Homo sapiens ZHX2, Zinc fingers and homeoboxes protein 2 [Q9Y6X8]

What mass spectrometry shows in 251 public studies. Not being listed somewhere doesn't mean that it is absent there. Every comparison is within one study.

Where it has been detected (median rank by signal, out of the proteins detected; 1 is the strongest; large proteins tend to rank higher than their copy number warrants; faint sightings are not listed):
- HEL cells  no. 97 of 5500 (1 study)
- bile duct  no. 540 of 4600 (1 study)
- OCI-Ly1 cells  no. 920 of 7900 (1 study)
- NALM-6 cells  no. 1300 of 8100 (1 study)
- RS4;11 cells  no. 1100 of 5800 (1 study)
- SEM cells  no. 1300 of 8100 (1 study)
- Huh7 cells (Homo sapiens with SARS coronavirus)  no. 1600 of 6500 (1 study)
- JeKo-1 cells  no. 1700 of 5500 (1 study)
- VL-17A cells  no. 1900 of 6100 (1 study)
- Burkitt lymphoma tumor  no. 1700 of 4900 (1 study)
- embryoid bodies  no. 2100 of 7200 (1 study)
- fibroblasts (Homo sapiens with Human betaherpesvirus 5)  no. 2100 of 6900 (1 study)
- skeletal muscle  no. 1900 of 5100 (1 study)
- KURAMOCHI cells  no. 1900 of 5100 (1 study)
- ARPE-19 cells  no. 2500 of 8300 (1 study)
- Huh7 cells (Homo sapiens with MERS coronavirus)  no. 2300 of 6900 (1 study)
- OVCAR-8 cells  no. 2400 of 6600 (1 study)
- SK-MEL-28 cells  no. 3100 of 11000 (1 study)
- JJN-3 cells  no. 2800 of 8400 (1 study)
- chronic lymphocytic leukemia cells  no. 2000 of 4000 (2 studies, 1500 to 2400)
- liver  no. 2500 of 6300 (2 studies, 600 to 4400)
- renal proximal tubular epithelial cells  no. 2800 of 7500 (1 study)
- BT-474 cells  no. 2500 of 6100 (3 studies, 2400 to 4400)
- tonsil  no. 2300 of 5000 (1 study)
- renal proximal tubular epithelial cells (Homo sapiens with BK polyomavirus)  no. 2900 of 7500 (1 study)
- HEK293 Flp-In cells  no. 3100 of 8400 (1 study)
- iPSC-derived astrocytes (Homo sapiens with JC polyomavirus)  no. 3000 of 7600 (1 study)
- KBM-7 cells  no. 3000 of 7500 (1 study)
- A-498 cells  no. 3000 of 7400 (1 study)
- germinal vesicle oocytes  no. 2700 of 6000 (1 study)
- NIH:OVCAR-3 cells  no. 2400 of 4900 (1 study)
- 22Rv1 cells  no. 2900 of 6700 (3 studies, 2700 to 4100)
- LM2 cells  no. 3100 of 7400 (1 study)
- iPSC-derived astrocytes  no. 3000 of 6800 (3 studies, 2500 to 3100)
- BT-20 cells  no. 3200 of 8100 (1 study)
- Ramos cells  no. 2900 of 6600 (3 studies, 2600 to 3000)
- MCF-7 cells  no. 3100 of 7000 (14 studies, middle half 2100 to 3700)
- HEL92.1.7 cells  no. 2800 of 5800 (1 study)
- glioblastoma cells  no. 3200 of 7200 (1 study)
- Flp-In T-REx 293 cells  no. 3400 of 8300 (1 study)
- kidney tubular epithelial cells  no. 3600 of 9200 (1 study)
- Huh7 cells (Homo sapiens with Severe acute respiratory syndrome coronavirus 2)  no. 3300 of 7600 (1 study)
- Huh7 cells  no. 3400 of 7900 (6 studies, 1800 to 4400)
- skin tumor  no. 3100 of 6500 (1 study)
- D283 Med cells  no. 3700 of 9600 (1 study)
- iPSC-derived cardiac cells  no. 3200 of 6800 (1 study)
- hESC-derived organoids  no. 3300 of 7200 (1 study)
- Hep3B2.1-7 cells  no. 3100 of 6600 (1 study)
- ovarian clear cell carcinoma cells  no. 3000 of 6100 (1 study)
- foreskin fibroblasts  no. 3300 of 7200 (1 study)
- bone marrow plasma cells  no. 3000 of 5900 (1 study)
- NCI-H929 cells  no. 3600 of 8500 (1 study)
- cerebral organoids  no. 3200 of 6500 (2 studies, 2300 to 4200)
- U937 cells  no. 2800 of 4900 (1 study)
- Calu-3 cells (Homo sapiens with Severe acute respiratory syndrome coronavirus 2)  no. 3600 of 7500 (2 studies, 2600 to 4600)
- 293T cells  no. 3600 of 7600 (1 study)
- 293T cells (Homo sapiens with Severe acute respiratory syndrome coronavirus 2)  no. 3600 of 7600 (1 study)
- LS180 cells  no. 4300 of 11000 (1 study)
- induced pluripotent stem cells  no. 3700 of 7900 (9 studies, middle half 2800 to 4600)
- HFFF-TERT fibroblasts (Homo sapiens with Human betaherpesvirus 5)  no. 3600 of 7000 (2 studies, 3500 to 3600)
- IGROV1 cells  no. 3100 of 5200 (1 study)
- HK-2 cells (Homo sapiens with Severe acute respiratory syndrome coronavirus 2)  no. 2900 of 4300 (1 study)
- SU.86.86 cells  no. 3900 of 7900 (1 study)
- articular chondrocytes  no. 3700 of 7200 (1 study)
- 1321N1 cells  no. 4500 of 11000 (1 study)
- HMy2.C1R cells  no. 3800 of 7700 (1 study)
- melanoma  no. 3700 of 7300 (1 study)
- Hs 578T cells  no. 3300 of 5500 (1 study)
- A549 cells  no. 4100 of 8600 (2 studies, 3500 to 4700)
- KM12 cells  no. 3600 of 6700 (1 study)
- lymphoma cell lines  no. 4200 of 9100 (1 study)
- medulloblastoma tumor  no. 4000 of 8300 (1 study)
- HAP1 cells  no. 4000 of 7900 (4 studies, 3200 to 6200)
- interventricular septum  no. 3300 of 5400 (1 study)
- SNU-423 cells  no. 3600 of 6600 (1 study)
- iPSC-derived cardiomyocytes  no. 4700 of 11000 (1 study)
- heart left ventricle  no. 3700 of 6800 (2 studies, 3600 to 3800)
- DAOY cells  no. 3800 of 7000 (1 study)
- BT-549 cells  no. 3100 of 4800 (1 study)
- low-grade serous ovarian carcinoma cell lines  no. 3400 of 5500 (1 study)
- valve interstitial cells  no. 4000 of 7600 (1 study)
- 2-cell embryo  no. 3600 of 6100 (1 study)
- HEK293T cells  no. 4000 of 7400 (13 studies, middle half 3300 to 4800)
- embryonic stem cells  no. 4400 of 9000 (3 studies, 3500 to 5300)
- RKO cells  no. 4000 of 7100 (2 studies, 3000 to 4900)
- LNCaP cells  no. 4100 of 7700 (2 studies, 3100 to 5200)
- pancreas  no. 3800 of 6300 (2 studies, 3500 to 4000)
- ovarian tumor  no. 4300 of 8100 (2 studies, 2900 to 5700)
- iPSC-derived retinal pigment epithelium  no. 4200 of 7600 (1 study)
- HFFF-TERT fibroblasts  no. 4100 of 7000 (1 study)
- synovial membrane  no. 4000 of 7000 (1 study)
- mammary xenograft tumor (Homo sapiens with Mus musculus)  no. 4400 of 8100 (1 study)
- KM12L4a cells  no. 3700 of 5600 (1 study)
- EBC-1 cells  no. 4100 of 7100 (1 study)
- MDA-MB-468 cells  no. 4600 of 8800 (2 studies, 4400 to 4800)
- breast tumor  no. 3700 of 5800 (2 studies, 2800 to 4700)
- K562 cells  no. 4500 of 8100 (1 study)
- MDA-MB-231 cells  no. 4000 of 6400 (5 studies, 3500 to 5700)
- NCI-H1975 cells  no. 4400 of 7900 (1 study)
- MM.1S cells  no. 4200 of 7000 (3 studies, 4100 to 4500)
- naive T cells  no. 3700 of 5400 (1 study)
- luminal progenitor cells  no. 3800 of 5800 (1 study)
- SW1463 cells  no. 4700 of 8600 (1 study)
- T47D cells  no. 3800 of 5800 (2 studies, 3000 to 4700)
- medulloblastoma  no. 4400 of 7700 (2 studies, 4000 to 4900)
- RC-K8 cells  no. 4500 of 7800 (1 study)
- astrocytes (Homo sapiens with Human immunodeficiency virus 1 with Severe acute respiratory syndrome coronavirus 2)  no. 3800 of 5600 (1 study)
- KYSE-270 cells  no. 4600 of 8300 (1 study)
- iPSC-derived neuronal cells  no. 4500 of 7600 (1 study)
- memory T cells  no. 3800 of 5500 (1 study)
- HEK293 cells  no. 4500 of 7700 (14 studies, middle half 3900 to 5400)
- HFFF-TERT fibroblasts (Homo sapiens with Vaccinia virus)  no. 4400 of 7200 (1 study)
- pancreatic islets  no. 4300 of 6900 (1 study)
- kidney  no. 4100 of 6400 (1 study)
- exocrine pancreas  no. 4300 of 6700 (1 study)
- urothelial cells  no. 4500 of 7500 (1 study)
- urothelial cells (Homo sapiens with BK polyomavirus)  no. 4500 of 7500 (1 study)
- cervical squamous cell carcinoma cells  no. 4200 of 6300 (1 study)
- Jurkat cells  no. 4600 of 7600 (4 studies, 4000 to 5300)
- HPAC cells  no. 4100 of 6100 (1 study)
- metastatic pancreatic ductal adenocarcinoma tumor  no. 4400 of 7000 (1 study)
- EOL-1 cells  no. 4100 of 5900 (1 study)
- SKOV3-IP1 cells  no. 4200 of 6300 (1 study)
- OCI-AML5 cells  no. 4100 of 5900 (1 study)
- fibroblasts (Homo sapiens with human cytomegalovirus)  no. 4300 of 6600 (1 study)
- VCaP cells  no. 4500 of 7100 (1 study)
- mesangial cells  no. 4400 of 6800 (1 study)
- T-REx-293 cells  no. 5100 of 8900 (1 study)
- LPS141 cells  no. 5000 of 8200 (1 study)
- HepG2 cells  no. 4900 of 7800 (11 studies, middle half 3700 to 5000)
- fibroblasts (Homo sapiens with Murine respirovirus)  no. 4700 of 7300 (1 study)
- cardiac organoids  no. 4500 of 6600 (1 study)
- fibroblasts  no. 4600 of 7000 (2 studies, 4600 to 4700)
- Ewing sarcoma cells  no. 4700 of 7300 (1 study)
- pancreatic tumor  no. 5000 of 8200 (2 studies, 5000 to 5100)
- Merkel cell carcinoma xenograft tumor (Homo sapiens with Mus musculus)  no. 5800 of 11000 (1 study)
- SW480 cells  no. 4900 of 7400 (4 studies, 3800 to 5700)
- MCF7 and T47D cells  no. 4900 of 7400 (1 study)
- CD34+ hematopoietic stem/progenitor cells  no. 4800 of 7000 (1 study)
- HCT116 cells  no. 5700 of 9900 (2 studies, 5600 to 5700)
- iPSC-derived neural cells  no. 5200 of 8300 (1 study)
- U2OS cells  no. 5100 of 8000 (5 studies, 3300 to 5800)
- Mast97 cells  no. 5300 of 8700 (1 study)
- giant cell tumor of bone cells  no. 4800 of 7000 (1 study)
- prostate cancer cells  no. 5600 of 9600 (1 study)
- PC-3 cells  no. 5100 of 7900 (2 studies, 4000 to 6300)
- hTERT RPE-1 cells  no. 5100 of 7800 (2 studies, 4300 to 5900)
- HMC3 cells  no. 5300 of 8200 (1 study)
- lentoid bodies  no. 5600 of 8700 (1 study)
- A431 cells  no. 5400 of 8000 (2 studies, 5300 to 5400)
- SH-SY5Y cells  no. 5700 of 8700 (1 study)
- MD55A3 cells  no. 5400 of 7700 (1 study)
- NCI-H660 cells  no. 6000 of 9500 (1 study)
- induced neurons  no. 5600 of 8100 (2 studies, 4400 to 6700)
- HT-29 cells  no. 6100 of 9100 (3 studies, 3000 to 6200)
- colorectal tumor  no. 6800 of 10000 (1 study)

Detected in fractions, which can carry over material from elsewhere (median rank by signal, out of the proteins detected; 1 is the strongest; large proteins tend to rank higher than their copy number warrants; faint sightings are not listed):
- Huh7 cells, nucleus  no. 950 of 4200 (1 study)
- SU-DHL-5 cells, chromatin  no. 940 of 3400 (1 study)
- HEK293 cells, Sarkosyl-soluble fraction  no. 960 of 3300 (1 study)

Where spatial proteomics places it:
- nucleus  NCI-H1568 cells, NCI-H1975 cells, NCI-H2009 cells, NCI-H727 cells, HEK293 cells, U2OS cells
- nucleosol  HCC827 cells, MCF7 cells, NCI-H322 cells

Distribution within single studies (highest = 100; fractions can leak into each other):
- kidney cancer cell lines 100, endometrium cancer cell lines 85, ovary cancer cell lines 81, haematopoietic and lymphoid cancer cell lines 81, down to soft tissue cancer cell lines 32
- LCC2 cells 100, HCC1954 cells 83, SK-BR-3 cells 81, MCF7 cells 73, down to HCC1569 cells 40
- CAL-51 cells 100, MCF7 cells 94, SUM149PT cells 70, HCC1419 cells 69, down to MDA-MB-157 cells 34
- HCC2157 cells 100, HCC1599 cells 78, MDA-MB-453 cells 67, HCC1937 cells 61, down to BT-549 cells 36
- RS4;11 cells 100, HEL92.1.7 cells 22, MM1 cells 10, EOL-1 cells 9, down to SKM-1 cells 1
- SUP-B15 cells 100, 380 cells 98, KOPN-8 cells 95, COG-LL-319h cells 80, down to MOLT-3 cells 24
- SU.86.86 cells 100, KYSE-270 cells 60, COR-L24 cells 18, TT cells 12
- MCF7 cells 100, NCI-H1975 cells 75, LPS141 cells 59, A431 cells 42, down to NCI-H2030 cells 22
- KURAMOCHI cells 100, NIH:OVCAR-3 cells 62, IGROV1 cells 39, OVSAHO cells 27, down to JHOC-5 cells 18

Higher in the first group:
- HIV-1 and SARS-CoV-2 co-infection vs mock, in primary human brain astrocytes cultured from healthy cortical tissue: 1.4x (n=3)
- embryoid bodies vs iPSCs, in embryoid bodies differentiated from human hi12 iPSCs vs human hi12 induced pluripotent stem cells: 1.3x (n=3)
- embryoid body differentiation vs undifferentiated stem cells, in embryoid bodies differentiated from human HS980 embryonic stem cells vs human HS980 embryonic stem cells: 1.5x (n=3)
- elesclomol with CuCl2 vs vehicle (DMSO), in human HT-1080 fibrosarcoma cells: 1.3x (n=3)
- DMAG-17 (3 days) vs untreated, in proliferative early-passage human IMR90 lung fibroblasts: 1.9x (n=3)
- iPSC 201B7 vs parental dermal fibroblasts, in human induced pluripotent stem cells 201B7 vs human dermal fibroblasts HDF1388 in culture: 3.5x (n=3)
- passage 0 vs day 17 of differentiation, in human induced pluripotent stem cells differentiated into keratinocytes in culture: 1.8x (n=5)
- differentiation day 1 (24 h) vs proliferating myoblasts (day -1), in immortalized human KM155C25 skeletal muscle satellite cells: 1.9x (n=3)
- differentiation day 2 (48 h) vs proliferating myoblasts (day -1), in immortalized human KM155C25 skeletal muscle satellite cells: 2.2x (n=3)
- differentiation day 3 (72 h) vs proliferating myoblasts (day -1), in immortalized human KM155C25 skeletal muscle satellite cells: 2.1x (n=3)
- differentiation day 4 (96 h) vs proliferating myoblasts (day -1), in immortalized human KM155C25 skeletal muscle satellite cells: 2.2x (n=3)
- PROTAC 5a1 plus PROTAC 43 (100 nM each, 5 h) vs DMSO, in human MV4-11 leukemia cells: 1.8x (n=4)
- day 120 vs day 40 in hSYN1::dTomato+ neurons, in hSYN1::dTomato-positive cells FACS-sorted from telencephalic organoids grown from human H9 dual reporter stem cells: 1.7x (n=3)
- FT671 vs DMSO, undifferentiated, in human SH-SY5Y neuroblastoma cells: quantified only in Undiff FT671 (n=3)

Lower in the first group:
- EBV infection (2 days) vs uninfected, in primary B cells isolated from human peripheral blood and cultured: 1.4x (n=3)
- EBV infection (4 days) vs uninfected, in primary B cells isolated from human peripheral blood and cultured: 1.7x (n=3)
- EBV infection (7 days) vs uninfected, in primary B cells isolated from human peripheral blood and cultured: 1.8x (n=3)
- EBV infection (14 days) vs uninfected, in primary B cells isolated from human peripheral blood and cultured: 2.3x (n=3)
- EBV infection (28 days) vs uninfected, in primary B cells isolated from human peripheral blood and cultured: 2.7x (n=3)
- day 70 vs day 0 of differentiation, in human cerebral organoids derived from stem cells: 1.4x (n=4)
- day 120 vs day 0 of differentiation, in human cerebral organoids derived from stem cells: 1.6x (n=4)
- cortical organoids (IDMA medium) vs undifferentiated iPSCs, in 10-week cortical organoids differentiated from human induced pluripotent stem cells vs human induced pluripotent stem cells (UCLiOO017-A-1 line): quantified only in iPSC (n=3)
- covalent PIN1 inhibitor CL41 vs DMSO, in cultured human cells: 1.3x (n=2)
- DAP5 shRNA knockdown vs non-targeting shRNA, in human H9 embryonic stem cells grown on Matrigel after passage on mouse feeder fibroblasts: 1.7x (n=4)
- CerS6-Flag transfection vs empty vector, in human HEK293T cells: 2x (n=4)
- NDUFA8 knockout vs wild type, in human HEK293T cells: 2.3x (n=3)
- miR-34a vs negative control siRNA, in human HEK293T cells: 1.6x (n=5)
- abasic-modified miR-34a vs negative control siRNA, in human HEK293T cells: 1.6x (n=5)
- MG132 vs DMSO in complete medium, in human HEK293T cells: 1.6x (n=4)
- MLN4924 vs DMSO in complete medium, in human HEK293T cells: 1.5x (n=4)
- MG132 vs DMSO in cysteine-free medium, in human HEK293T cells: 1.6x (n=4)
- MLN4924 vs DMSO in cysteine-free medium, in human HEK293T cells: 1.5x (n=4)
- narciclasine (24 h) vs DMSO, in human HMC3 microglial cells: 4.5x (n=3)
- MERS-CoV infection (24 h) vs mock, in human Huh7 hepatoma cells: 1.3x (n=3)
- Zika virus infection vs mock, in empty-vector control cells, in human Huh7.5 hepatoma cells transduced with lentivirus: 1.9x (n=4)
- Ngn2-induced neurons (18 days) vs hiPSCs, in human hiPSC-derived Ngn2-induced neurons vs human hiPSCs: 2.5x (n=2)
- day 1 vs day 0 of neuronal differentiation, in H9 human embryonic stem cells differentiating into induced neurons by NGN2 induction: 1.4x (n=2)
- day 2 vs day 0 of neuronal differentiation, in H9 human embryonic stem cells differentiating into induced neurons by NGN2 induction: 1.8x (n=2)
- day 4 vs day 0 of neuronal differentiation, in H9 human embryonic stem cells differentiating into induced neurons by NGN2 induction: 2.5x (n=2)
- day 6 vs day 0 of neuronal differentiation, in H9 human embryonic stem cells differentiating into induced neurons by NGN2 induction: 2.7x (n=2); this study has 3 more such comparisons
- day 7 of neuronal induction vs undifferentiated iPSCs, in human iPSC-derived cells carrying doxycycline-inducible NGN2, cultured feeder-free: 10x (n=3)
- day 14 of neuronal induction vs undifferentiated iPSCs, in human iPSC-derived cells carrying doxycycline-inducible NGN2, cultured feeder-free: 3.8x (n=3)
- iPSC-derived endothelial cells (day 21) vs undifferentiated iPSCs, in human iPSC-derived endothelial cells vs human induced pluripotent stem cells: quantified only in iPSC (n=3)
- day 17 of differentiation vs day 0, in human induced pluripotent stem cells differentiated into keratinocytes in culture: 3x (n=5)
- day 3 of neuronal differentiation vs undifferentiated iPSCs, in human KOLF2.1J iPSCs differentiated into neurons in culture: 1.8x (n=5)
- day 7 of neuronal differentiation vs undifferentiated iPSCs, in human KOLF2.1J iPSCs differentiated into neurons in culture: 5.3x (n=5)
- day 10 of neuronal differentiation vs undifferentiated iPSCs, in human KOLF2.1J iPSCs differentiated into neurons in culture: 11x (n=5)
- day 14 of neuronal differentiation vs undifferentiated iPSCs, in human KOLF2.1J iPSCs differentiated into neurons in culture: 14x (n=5); this study has 2 more such comparisons
- day 9 of differentiation vs day 0 iPSCs, in human Ff-I01 iPSCs differentiated into hepatocyte-like cells in 2D culture: 1.5x (n=3)
- day 11 of differentiation vs day 0 iPSCs, in human Ff-I01 iPSCs differentiated into hepatocyte-like cells in 2D culture: 1.8x (n=3)
- day 13 of differentiation vs day 0 iPSCs, in human Ff-I01 iPSCs differentiated into hepatocyte-like cells in 2D culture: 1.9x (n=3)
- day 17 of differentiation vs day 0 iPSCs, in human Ff-I01 iPSCs differentiated into hepatocyte-like cells in 2D culture: 3.2x (n=2)
- day 21 of differentiation vs day 0 iPSCs, in human Ff-I01 iPSCs differentiated into hepatocyte-like cells in 2D culture: 3.8x (n=3)
- CTL019 CAR-T cells (3 days) vs no CAR-T cells, non-targeting control, in human JeKo-1 mantle cell lymphoma cells with CRISPR activation: 2.1x (n=3)
- hepatocellular carcinoma vs intrahepatic cholangiocarcinoma on normal liver, in fresh-frozen tumour tissue from patients with liver or bile duct cancers: 9.6x (n=6)
- FGF4 (24 h) vs control, in human MCF-7 breast cancer cells: 1.6x (n=3)
- tamoxifen-resistant (TAMR) vs parental, both serum-starved and unstimulated, in human MCF7 breast cancer cells: 1.8x (n=3)
- wheldone (1 µM, 24 h) vs DMSO, in human OVCAR3 ovarian cancer cells: 1.6x (n=3)
- enlarged cells vs contact-inhibited cells, both in palbociclib for 6 days, in human RPE1 cells arrested in G1 with palbociclib: 1.5x (n=3)
- 10 µM TBBPA vs DMSO (8 days), in in vitro differentiated human SGBS adipocytes: 2x (n=4)

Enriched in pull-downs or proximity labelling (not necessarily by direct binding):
- BRD9-TurboID vs mCherry-TurboID control, in streptavidin pull-downs of biotinylated proteins from human A549 cells expressing BRD9-TurboID vs streptavidin pull-downs of biotinylated proteins from human A549 cells expressing mCherry-TurboID: 9.3x (n=3)
- anti-CCT3 IP vs mock IgG IP, nuclear fraction, in pull-downs from the nuclear fraction of DSP-crosslinked human HEK293-F cells: quantified only in nucleus CCT3 (n=4)
- 1 uM Rabazi probe vs 1 uM rabeprazole without azide, in probe-labelling pull-downs from human HEK293 MSR cells: 4.1x (n=3)
- 10 uM Rabazi probe vs 10 uM rabeprazole without azide, in probe-labelling pull-downs from human HEK293 MSR cells: 11x (n=3)
- GlcNAz labeling vs no GlcNAz, in GlcNAz click-chemistry pull-downs from human HEK293T cells: 6.2x (n=3)
- HDAC1-BirA* pull-down vs BirA*-NLS, in streptavidin pull-downs from human HEK293T cells transiently expressing BirA* fusion proteins: 2.6x (n=3)
- MAFG miniTurbo pull-down (DMSO) vs NLS-miniTurbo control, in streptavidin pull-downs of biotinylated proteins from human HEK293T cells expressing miniTurbo fusions: 40x (n=2)
- ZNF746 miniTurbo pull-down (DMSO) vs NLS-miniTurbo control, in streptavidin pull-downs of biotinylated proteins from human HEK293T cells expressing miniTurbo fusions: quantified only in ZNF746 DMSO (n=3)
- Flag-YTHDC1 pull-down vs empty vector pull-down, in anti-FLAG pull-downs from human HEK293T cells: 3.6x (n=3)
- FOXA1-BioID vs GFP-BioID, in streptavidin pull-downs of BioID fusions from human LNCaP cells: 9.7x (n=3)
- MAF short isoform-BioID2-HA pull-down vs myc-BioID2 alone, in streptavidin pull-downs of biotinylated proteins from human MCF7 cells: 7.4x (n=2)
- myc-BioID2-MAF long isoform pull-down vs myc-BioID2 alone, in streptavidin pull-downs of biotinylated proteins from human MCF7 cells: 12x (n=2)
- myc-BioID2-MAF short isoform pull-down vs myc-BioID2 alone, in streptavidin pull-downs of biotinylated proteins from human MCF7 cells: 17x (n=2)
- C/EBPα p30-BirA vs BirA alone, in neutravidin pull-downs of biotinylated proteins from human NB4 cells expressing BirA ligase: 3x (n=4)
- Ac4GalNAz-labelled pull-down vs vehicle (DMSO) pull-down, in streptavidin pull-downs of newly synthesized extracellular matrix proteins from human NCI-H358 lung carcinoma cells grown in decellularized rat lung scaffolds: quantified only in scaffold Ac4GalNAz (n=3)
- Ac4GalNAz-labelled pull-down vs vehicle (DMSO) pull-down, in streptavidin pull-downs of newly synthesized extracellular matrix proteins from human NCI-H358 lung carcinoma cell tumoroids: quantified only in tumoroid Ac4GalNAz (n=4)
- TurboID-PML wild type vs TurboID alone, in streptavidin pull-downs from human U2OS cell lines stably expressing TurboID constructs: quantified only in PML WT (n=3)
- anti-SUMO2/3 IP vs control IgG IP, in wild-type cells, in immunoprecipitates from human U2OS cells: quantified only in WT SUMO2/3 IP (n=3)
- anti-SUMO2/3 IP vs control IgG IP, in SENP3 knockout cells, in immunoprecipitates from human U2OS cells: quantified only in KO SUMO2/3 IP (n=3)
- TurboID-TAp53β pull-down vs TurboID alone, in streptavidin pull-downs from human U2OS Flp-In T-REx cells expressing TurboID fusions, induced with tetracycline for 24 h: quantified only in TAp53β (n=3)
- TurboID-Δ133p53β pull-down vs TurboID alone, in streptavidin pull-downs from human U2OS Flp-In T-REx cells expressing TurboID fusions, induced with tetracycline for 24 h: quantified only in Δ133p53β (n=3)
- TurboID-Δ40p53α pull-down vs TurboID alone, in streptavidin pull-downs from human U2OS Flp-In T-REx cells expressing TurboID fusions, induced with tetracycline for 24 h: quantified only in Δ40p53α (n=3)
- SUMO2/3 pull-down vs IgG control pull-down, vehicle-treated, in RIME chromatin pull-downs from human VCaP cells: quantified only in SUMO DMSO vehicle (n=3)

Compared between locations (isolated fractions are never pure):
- FOXJ1-positive vs FOXJ1-negative epithelium, in laser-microdissected epithelial cells from human fallopian tube lesions and high-grade serous carcinoma: 1.6x lower (n=25)
- nuclear fraction vs cytoplasmic fraction, in Homo sapiens HEK293F cells: quantified only in nucleus input (n=4)
- HLE cells vs PH5CH hepatocytes, in Homo sapiens: quantified only in PH5CH (n=3)
- KURAMOCHI vs OVSAHO cells, in Homo sapiens: 3.6x higher (n=6)
- KURAMOCHI vs NIHOVCAR3 cells, in Homo sapiens: 1.6x higher (n=6)
- KURAMOCHI vs CAOV3 cells, in Homo sapiens: 5.2x higher (n=6)
- nucleus vs whole cell input, in human neural stem cells: 1.6x higher (n=4)
- nucleus vs cytosol, in human neural stem cells: 1.8x higher (n=4)

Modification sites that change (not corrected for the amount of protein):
- S586 phosphorylation (Q9Y6X8): 10% serum (10 min) vs untreated, in human BT-474 cells: 2.6x higher (n=4)
- S628 phosphorylation (Q9Y6X8): 10% serum (10 min) vs untreated, in human cardiac myocytes (HCM) in culture: 3.2x higher (n=4)
- S719 phosphorylation (Q9Y6X8): 10% serum (10 min) vs untreated, in human BT-474 cells: 2.1x lower (n=4)
- S719 phosphorylation (Q9Y6X8): long-term estrogen-deprived (LTED) cells in their own estrogen-free medium vs parental cells in normal medium, in human MCF7 breast cancer cells: 13x lower (n=3)
- S719 phosphorylation (Q9Y6X8): 1 day vs 0 min of differentiation, in human pluripotent stem cells differentiating into cerebral organoids: 1.3x lower (n=4)
- S719 phosphorylation (Q9Y6X8): 4 days vs 0 min of differentiation, in human pluripotent stem cells differentiating into cerebral organoids: 1.8x lower (n=4)
- S719 phosphorylation (Q9Y6X8): 8 days vs 0 min of differentiation, in human pluripotent stem cells differentiating into cerebral organoids: 1.7x lower (n=4)
- T37 phosphorylation (Q9Y6X8): 30 min anti-IgM stimulation vs unstimulated, both with DMSO solvent, in human BL-2 Burkitt lymphoma cells: 1.3x lower (n=2)
- T37 phosphorylation (Q9Y6X8): MRTX1257 (24 h) vs DMSO, in human NCI-H358 lung cancer cells: 1.3x higher (n=4)
- T37 phosphorylation (Q9Y6X8): cisplatin for 24 h vs untreated, V5 control cells, in human OVCAR5 ovarian cancer cells: 2.4x lower (n=4)
- T37 phosphorylation (Q9Y6X8): 8 days vs 0 min of differentiation, in human pluripotent stem cells differentiating into cerebral organoids: 1.4x lower (n=4)